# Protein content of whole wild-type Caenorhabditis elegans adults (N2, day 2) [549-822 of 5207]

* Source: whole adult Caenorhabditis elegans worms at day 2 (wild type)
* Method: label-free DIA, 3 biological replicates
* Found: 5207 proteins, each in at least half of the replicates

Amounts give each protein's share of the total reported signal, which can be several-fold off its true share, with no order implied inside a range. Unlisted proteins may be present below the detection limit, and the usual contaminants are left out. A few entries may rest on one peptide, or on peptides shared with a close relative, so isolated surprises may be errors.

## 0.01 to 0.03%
* aagr-3 – Glucosidase II subunit alpha
* aass-1 – Saccharopine dehydrogenase
* abcf-1 – ABC transporter domain-containing protein
* abcf-2 – ABC transporter domain-containing protein
* acdh-10 – Probable medium-chain specific acyl-CoA dehydrogenase 10, mitochondrial
* acdh-12 – Very long-chain specific acyl-CoA dehydrogenase, mitochondrial
* acdh-9 – Isobutyryl-CoA dehydrogenase, mitochondrial
* acl-1 – Putative 1-acyl-sn-glycerol-3-phosphate acyltransferase acl-1
* acly-1 – Probable ATP-citrate synthase
* acs-22 – Very long-chain fatty acid transport protein
* acs-4 – long-chain-fatty-acid--CoA ligase
* adh-5 – Alcohol dehydrogenase class-3
* adsl-1 – Adenylosuccinate lyase
* ahsa-1 – Activator of Hsp90 ATPase AHSA1-like N-terminal domain-containing protein
* alh-4 – Aldehyde dehydrogenase
* alh-6 – Multifunctional fusion protein
* alp-1 – PDZ and LIM domain protein Zasp
* aly-3 – Chromatin target of PRMT1 protein C-terminal domain-containing protein
* ampd-1 – AMP deaminase
* aprt-1 – Adenine phosphoribosyltransferase
* apy-1 – Apyrase apy-1
* arp-1 – Actin
* art-1 – Probable very-long-chain enoyl-CoA reductase art-1
* asp-13 – Peptidase A1 domain-containing protein
* atn-1 – Alpha-actinin, sarcomeric
* B0272.3 – Probable 3-hydroxyacyl-CoA dehydrogenase B0272.3
* B0495.7 – Putative endoplasmic reticulum metallopeptidase 1-A
* bckd-1b – 2-oxoisovalerate dehydrogenase subunit beta, mitochondrial
* C02B10.4 – RRM domain-containing protein
* C06A6.4 – N-acyl-aliphatic-L-amino acid amidohydrolase
* C16A3.5 – NADH dehydrogenase [ubiquinone] 1 beta subcomplex subunit 9
* C17F4.7 – MD-2-related lipid-recognition domain-containing protein
* C18B2.3 – Uncharacterized protein
* C23G10.2 – RutC family protein C23G10.2
* C27H6.8 – MYG1 protein C27H6.8
* C28H8.3 – Uncharacterized helicase C28H8.3
* C30G12.2 – DeHydrogenases, Short chain
* C35B1.5 – Thioredoxin domain-containing protein
* C36A4.4 – Probable UDP-N-acetylglucosamine pyrophosphorylase
* C39D10.7 – Chitin-binding type-2 domain-containing protein
* C46G7.2 – Uncharacterized protein
* C49A1.10 – MARVEL domain-containing protein
* cah-4 – Alpha-carbonic anhydrase domain-containing protein
* calu-1 – Reticulocalbin-3
* cand-1 – Cullin-associated NEDD8-dissociated protein 1
* cap-1 – F-actin-capping protein subunit alpha
* cars-1 – Cysteine--tRNA ligase, cytoplasmic
* CELE_D1086.10 – DUF281 domain-containing protein
* CELE_E02D9.1 – K Homology domain-containing protein
* CELE_F18A1.7 – Chondroitin proteoglycan 4 domain-containing protein
* CELE_F20G2.2 – DeHydrogenases, Short chain
* CELE_F21C10.7 – Ig-like domain-containing protein
* CELE_F42A10.5 – Protein CDV3 homolog
* CELE_F46H5.7 – AMPK1_CBM domain-containing protein
* CELE_F55H12.4 – DB domain-containing protein
* CELE_F56A8.3 – Disease resistance R13L4/SHOC-2-like LRR domain-containing protein
* CELE_H03A11.2 – NLPC_P60 domain-containing protein
* CELE_K12C11.1 – Xaa-Pro dipeptidase
* CELE_R05H5.3 – protein-disulfide reductase
* CELE_R102.6 – MARVEL domain-containing protein
* CELE_T10B5.7 – Fungal lipase-type domain-containing protein
* CELE_T19B10.2 – DUF19 domain-containing protein
* CELE_Y39G8B.1 – NADP-dependent oxidoreductase domain-containing protein
* CELE_Y55F3AM.13 – FH2 domain-containing protein
* CELE_ZC247.1 – 63 kDa sperm flagellar membrane protein
* CELE_ZC373.2 – Secreted protein
* CELE_ZK1320.9 – Acetyl-CoA hydrolase
* CELE_ZK1321.4 – PDZ domain-containing protein
* CELE_ZK909.3 – Guanosine-3',5'-bis(diphosphate) 3'-pyrophosphohydrolase MESH1
* cest-33 – Esterase cest-33
* cif-1 – COP9/Signalosome and eIF3 complex-shared subunit 1
* copb-1 – Coatomer subunit beta
* copb-2 – Probable coatomer subunit beta'
* copd-1 – Probable coatomer subunit delta
* copg-1 – Probable coatomer subunit gamma
* cpn-1 – CPN-1
* cps-6 – Endonuclease G, mitochondrial
* cth-2 – Putative cystathionine gamma-lyase 2
* ctl-2/ctl-1 – Peroxisomal catalase 1
* ctps-1 – CTP synthase
* ctsa-2 – Carboxypeptidase
* cul-1 – Cullin-1
* daf-31 – N-alpha-acetyltransferase daf-31
* dbt-1 – Lipoamide acyltransferase component of branched-chain alpha-keto acid dehydrogenase complex, mitochondrial
* ddx-17 – RNA helicase
* deb-1 – Vinculin
* decr-1.1 – Uncharacterized oxidoreductase F53C11.3
* deps-1 – P-granule-associated protein deps-1
* dhgd-1 – D-2-hydroxyglutarate dehydrogenase, mitochondrial
* dhs-12 – NAD(P)-binding protein
* dhs-6 – Hydroxysteroid dehydrogenase-like protein 2
* dif-1 – Protein dif-1
* dlc-1 – Dynein light chain 1, cytoplasmic
* dnj-12 – DNaJ domain (Prokaryotic heat shock protein)
* dpy-18 – Prolyl 4-hydroxylase subunit alpha-1
* ears-1 – glutamate--tRNA ligase
* ech-4 – Delta(3),Delta(2)-enoyl-CoA isomerase
* ech-5 – Enoyl-CoA hydratase, mitochondrial
* eel-1 – HECT-type E3 ubiquitin transferase
* efl-1 – E2F/DP family winged-helix DNA-binding domain-containing protein
* eif-1.a – Eukaryotic translation initiation factor 4C
* eif-3.C – Eukaryotic translation initiation factor 3 subunit C
* eif-3.D – Eukaryotic translation initiation factor 3 subunit D
* eif-3.E – Eukaryotic translation initiation factor 3 subunit E
* eif-3.G – Eukaryotic translation initiation factor 3 subunit G
* eif-3.K – Eukaryotic translation initiation factor 3 subunit K
* eif-3.L – Eukaryotic translation initiation factor 3 subunit L
* epi-1 – Laminin-like protein epi-1
* erfa-1 – Eukaryotic peptide chain release factor subunit 1
* erfa-3 – Tr-type G domain-containing protein
* F09B12.3 – Putative phospholipase B-like 2
* F09E5.3 – Putative deoxyribose-phosphate aldolase
* F54D5.7 – Probable glutaryl-CoA dehydrogenase, mitochondrial
* fars-3 – Phenylalanine--tRNA ligase beta subunit
* fat-2/fat-1 – Delta(12) fatty acid desaturase fat-2
* fbxa-72 – DUF38 domain-containing protein
* ftn-2 – Ferritin
* fubl-1 – K Homology domain-containing protein
* garr-1 – Probable H/ACA ribonucleoprotein complex subunit 1-like protein
* gcst-1 – Aminomethyltransferase
* gldc-1 – Glycine cleavage system P protein
* glrx-10 – Glutaredoxin-1
* got-1.2 – Aspartate aminotransferase, cytoplasmic
* gpb-1 – Guanine nucleotide-binding protein subunit beta-1
* gpd-1/gpd-4/gpd-2/… – Glyceraldehyde-3-phosphate dehydrogenase 1
* gspd-1 – Glucose-6-phosphate 1-dehydrogenase
* gst-27 – glutathione transferase
* gyf-1 – GYF domain-containing protein gyf-1
* hacl-1 – 2-hydroxyacyl-CoA lyase
* hadb-1 – Probable 3-ketoacyl-CoA thiolase
* hars-1 – Histidine--tRNA ligase
* hgo-1 – Homogentisate 1,2-dioxygenase
* him-3 – HORMA domain-containing protein
* hip-1 – STI1 domain-containing protein
* hrpf-1 – RRM domain-containing protein
* idhg-1 – Isocitrate dehydrogenase [NAD] subunit, mitochondrial
* ifa-4/ifa-1/mua-6/… – Intermediate filament protein ifa-4
* ife-1/ife-2 – Eukaryotic translation initiation factor 4E-1
* ife-3 – Eukaryotic translation initiation factor 4E-3
* ifet-1 – Translational repressor ifet-1
* ifp-1 – Intermediate filament protein ifp-1
* irg-8 – CUB_2 domain-containing protein
* K02F3.2 – Probable calcium-binding mitochondrial carrier K02F3.2
* K12H4.5 – Uncharacterized protein K12H4.5
* K12H4.7 – Putative serine protease K12H4.7
* kin-19/kin-20 – Casein kinase I isoform alpha
* kin-3 – Casein kinase II subunit alpha
* lap-1 – Leucine aminopeptidase 1
* lbp-3/lbp-4 – Fatty acid-binding protein homolog 3
* let-721 – Electron transfer flavoprotein-ubiquinone oxidoreductase, mitochondrial
* let-92/pph-4.1 – Serine/threonine-protein phosphatase 2A catalytic subunit
* lfi-1 – Rootletin-like coiled-coil domain-containing protein
* lsm-4 – Probable U6 snRNA-associated Sm-like protein LSm4
* lys-1 – Lysozyme-like protein 1
* mars-1 – Methionine--tRNA ligase, cytoplasmic
* mccc-1 – Methylcrotonoyl-CoA carboxylase subunit alpha, mitochondrial
* mccc-2/mrpl-44 – Probable methylcrotonoyl-CoA carboxylase beta chain, mitochondrial
* men-1 – Malic enzyme
* mex-3 – K Homology domain-containing protein
* mma-1 – Leucine-rich PPR motif-containing protein, mitochondrial
* moma-1 – MICOS complex subunit MIC27
* mpc-1 – Probable mitochondrial pyruvate carrier 1
* mtch-1 – Mitochondrial carrier
* mtrr-1 – Methionine synthase reductase
* mtss-1 – Single-stranded DNA-binding protein, mitochondrial
* mvk-1 – GHMP kinase C-terminal domain-containing protein
* nasp-2 – Tetratricopeptide SHNi-TPR domain-containing protein
* nck-1 – NCK (Non-Catalytic region of tyrosine Kinase) adaptor protein family
* ncs-2 – Neuronal calcium sensor 2
* ndua-1 – NADH dehydrogenase [ubiquinone] 1 alpha subcomplex subunit 1
* ndua-12 – Probable NADH dehydrogenase [ubiquinone] 1 alpha subcomplex subunit 12
* nduf-11 – Complex I-B14.7
* nduf-7 – Probable NADH dehydrogenase [ubiquinone] iron-sulfur protein 7, mitochondrial
* nep-17 – Peptidase_M13_N domain-containing protein
* nex-1 – Annexin
* nifk-1 – RRM domain-containing protein
* nmy-2 – Myosin-11
* nog-1 – Nucleolar GTP-binding protein 1
* npp-9 – Nuclear Pore complex Protein
* nrfl-1 – Na(+)/H(+) exchange regulatory cofactor-like protein nrfl-1
* nspg-10 – Secreted protein
* nsun-1 – 26S rRNA (cytosine-C(5))-methyltransferase nsun-1
* nsun-2 – tRNA (cytosine(34)-C(5))-methyltransferase
* nuo-1 – NADH dehydrogenase [ubiquinone] flavoprotein 1, mitochondrial
* nuo-2 – NADH dehydrogenase [ubiquinone] iron-sulfur protein 3, mitochondrial
* nuo-3 – NADH dehydrogenase [ubiquinone] 1 alpha subcomplex subunit 6
* ostb-1 – Dolichyl-diphosphooligosaccharide--protein glycosyltransferase 48 kDa subunit
* pah-1 – Phenylalanine-4-hydroxylase
* pbs-6 – Proteasome subunit beta type-1
* pde-4 – Probable 3',5'-cyclic-AMP phosphodiesterase pde-4
* perm-4 – PERMeable eggshell
* pfk-1.1 – ATP-dependent 6-phosphofructokinase 1
* pfn-2 – Profilin-2
* pgl-3/pgl-1 – Guanyl-specific ribonuclease pgl-3
* pgm-3 – Phosphoacetylglucosamine mutase
* plin-1 – Perilipin-1 homolog
* pmp-1 – ABC transporter domain-containing protein
* pmp-5 – ABC transporter domain-containing protein
* pod-2 – Acetyl-CoA carboxylase
* ppm-1.A – Protein phosphatase ppm-1.A
* ppm-1.G – Protein phosphatase ppm-1.G
* pqn-22 – Zasp-like motif domain-containing protein
* pqn-52 – DUF1080 domain-containing protein
* prp-17 – Pre-mRNA-processing factor 17
* prp-19 – Pre-mRNA-processing factor 19
* prps-1 – ribose-phosphate diphosphokinase
* puf-5 – Pumilio domain-containing protein 5
* pyc-1 – Pyruvate carboxylase 1
* qars-1 – Probable glutamine--tRNA ligase
* qdpr-1 – Dihydropteridine reductase
* R12B2.6 – Uncharacterized protein R12B2.6
* rab-7 – Ras-related protein Rab-7a
* rars-1 – Probable arginine--tRNA ligase, cytoplasmic
* rbm-3.2 – RRM domain-containing protein
* rips-1 – Methyltransferase domain-containing protein
* rme-1 – Dynamin-type G domain-containing protein
* rnp-3 – RRM domain-containing protein
* rnp-4 – RNA-binding protein rnp-4
* rpia-1 – Probable-ribose 5-phosphate isomerase
* rpn-10 – 26S proteasome non-ATPase regulatory subunit 4
* rpn-13 – Proteasomal ubiquitin receptor ADRM1 homolog
* rsp-1 – Probable splicing factor, arginine/serine-rich 1
* ruvb-1 – RuvB-like 1
* sars-2 – serine--tRNA ligase
* sdhb-1 – Succinate dehydrogenase [ubiquinone] iron-sulfur subunit, mitochondrial
* serp-1.2 – Stress-associated endoplasmic reticulum protein
* set-30 – MYND-type domain-containing protein
* sft-4 – Surfeit locus protein 4 homolog
* snb-1 – Synaptobrevin-1
* snr-3 – Probable small nuclear ribonucleoprotein Sm D1
* snr-6 – Probable small nuclear ribonucleoprotein E
* spc-1 – Spectrin alpha chain
* sptl-1 – Serine palmitoyltransferase 1
* sqv-4 – UDP-glucose 6-dehydrogenase
* srrt-1 – Serrate RNA effector molecule homolog
* stha-3 – Conserved secreted protein
* sucg-1 – Succinate--CoA ligase [GDP-forming] subunit beta, mitochondrial
* sur-5 – Acetoacetyl-CoA synthetase
* T19H12.2/F33H2.3 – Acidic leucine-rich nuclear phosphoprotein 32-related protein 2
* T20B12.7 – Anamorsin homolog
* T22D1.3 – Inosine-5'-monophosphate dehydrogenase
* tag-10 – Protein TolB
* tag-225 – Putative metalloproteinase inhibitor tag-225
* tars-1 – Threonine--tRNA ligase, cytoplasmic
* tcc-1 – Ribosome-binding protein 1
* tmed-10 – GOLD domain-containing protein
* tmed-4 – GOLD domain-containing protein
* tni-1/unc-27/tni-4/… – Troponin I 1
* tomm-40 – Mitochondrial import receptor subunit TOM40 homolog
* tppp-1 – Tubulin polymerization-promoting protein homolog
* ttr-20 – Transthyretin-like family protein
* ttr-46 – Transthyretin-like protein 46
* uaf-1 – Splicing factor U2AF 65 kDa subunit
* ucr-11 – Cytochrome b-c1 complex subunit 10
* ucr-2.2 – Peptidase M16 N-terminal domain-containing protein
* ucr-2.3 – Peptidase M16 N-terminal domain-containing protein
* ugt-26 – UDP-glucuronosyltransferase
* ule-1 – Chitin-binding type-2 domain-containing protein
* ule-2 – Uterine Lumin Expressed/locailized
* ule-4 – UPF0375 protein ule-4
* ule-5 – Uterine Lumin Expressed/locailized
* unc-44 – AO66 ankyrin
* usp-14 – Ubiquitin carboxyl-terminal hydrolase 14
* vab-10 – Microtubule-actin cross-linking factor 1
* vha-19 – V-type proton ATPase subunit S1
* vha-20 – Vacuolar H ATPase
* vpr-1 – Major sperm protein
* wago-1 – Argonaute protein wago-1
* wwp-1 – E3 ubiquitin-protein ligase wwp-1
* Y39A1A.21 – ATP synthase subunit C lysine N-methyltransferase
* Y47D3A.21 – Density-regulated protein homolog
* yars-1 – Tyrosine--tRNA ligase
* ZK1127.4 – Protein BCCIP homolog
* ZK1307.1 – Uncharacterized protein ZK1307.1